== anxa6 (Annexin) in Danio rerio ==

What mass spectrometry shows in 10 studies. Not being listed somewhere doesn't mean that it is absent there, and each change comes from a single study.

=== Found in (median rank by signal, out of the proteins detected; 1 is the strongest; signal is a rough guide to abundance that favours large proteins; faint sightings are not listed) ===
• ventricle | rank 200 of 5000 (1 study)
• atrium | rank 240 of 5300 (1 study)
• heart ventricle | rank 130 of 440 (1 study)
• heart | rank 300 of 1200 (1 study)
• gastrointestinal tract | rank 380 of 1700 (1 study)
• heart atrium | rank 310 of 830 (1 study)
• liver | rank 1100 of 5200 (1 study)
• larva | rank 1300 of 6000 (1 study)
• larval trunk | rank 1300 of 5700 (1 study)

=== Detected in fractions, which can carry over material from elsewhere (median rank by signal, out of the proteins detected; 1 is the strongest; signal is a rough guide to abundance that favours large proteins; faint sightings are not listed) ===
• heart ventricle, half-decellularized extracellular matrix | rank 51 of 370 (1 study)
• heart ventricle, decellularized extracellular matrix | rank 65 of 360 (1 study)
• skeletal muscle, mitochondria | rank 120 of 1100 (1 study)
• lens, nucleus | rank 250 of 1500 (1 study)
• lens, cortex | rank 330 of 1600 (1 study)

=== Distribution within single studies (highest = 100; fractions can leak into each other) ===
• fractions of heart ventricle: half-decellularized extracellular matrix 100, decellularized extracellular matrix 90, whole 30

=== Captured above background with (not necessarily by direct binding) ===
• ventricles of adult zebrafish hearts | fully decellularized vs native whole ventricles | 2.6× (n=3)
• ventricles of adult zebrafish hearts | half-decellularized vs native whole ventricles | 3.6× (n=3)